## Pum2 – Pumilio RNA-binding family member 2, Rattus norvegicus

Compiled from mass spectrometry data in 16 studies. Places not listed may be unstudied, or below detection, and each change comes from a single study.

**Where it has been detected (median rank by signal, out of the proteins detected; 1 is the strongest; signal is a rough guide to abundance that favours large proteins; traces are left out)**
  R28 cells; rank 1300 of 4200 (1 study)
  heart primordium; rank 1900 of 7200 (1 study)
  NR8383 cells; rank 2200 of 6000 (1 study)
  primitive heart tube; rank 2500 of 7100 (1 study)
  cardiomyocytes; rank 2300 of 5500 (1 study)
  INS-1E cells; rank 3200 of 10000 (1 study)
  oligodendrocyte precursor cells; rank 2000 of 3400 (1 study)
  cultured neuronal cells; rank 2700 of 6300 (1 study)
  cortical neurons; rank 2700 of 4700 (1 study)
  submandibular gland; rank 3100 of 4700 (1 study)
  neurointermediate lobe of pituitary; rank 3800 of 7000 (1 study)
  liver; rank 3400 of 5600 (2 studies, 2500 to 4400)
  hippocampus; rank 4200 of 8500 (2 studies, 3000 to 5500)
  bone marrow mesenchymal stromal cells; rank 4400 of 7300 (1 study)

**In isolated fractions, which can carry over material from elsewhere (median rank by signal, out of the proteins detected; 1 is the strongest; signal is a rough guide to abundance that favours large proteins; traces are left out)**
  INS-1E cells, nucleus; rank 2300 of 9300 (1 study)
  INS-1E cells, membranes; rank 2500 of 9300 (1 study)

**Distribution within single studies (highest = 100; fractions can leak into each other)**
  fractions of INS-1E cells: nucleus 100, membranes 70, whole 53, cytoplasm 26

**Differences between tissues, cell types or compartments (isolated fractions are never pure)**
  cytoplasm vs total lysate — Rattus norvegicus INS-1E cells — 2.6× lower (n=3)
  nucleus vs total lysate — Rattus norvegicus INS-1E cells — 1.7× higher (n=3)

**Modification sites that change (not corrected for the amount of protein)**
  S588 phosphorylation (D3ZQL8): hyperosmotic stress vs untreated — differentiated rat L6 myotubes — 2× higher (n=3)
  S82 phosphorylation (D3ZQL8): thapsigargin vs untreated — differentiated rat L6 myotubes — 1.8× lower (n=4)